snu Snustorr, isoform A in Drosophila melanogaster

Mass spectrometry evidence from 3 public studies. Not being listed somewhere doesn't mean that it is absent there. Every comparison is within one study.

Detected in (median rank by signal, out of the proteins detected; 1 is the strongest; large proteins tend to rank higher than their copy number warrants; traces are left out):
- head | rank 1100 of 5100 (2 studies, 770 to 1500)
- larva | rank 2300 of 5000 (1 study)
- prepupa | rank 4500 of 6900 (1 study)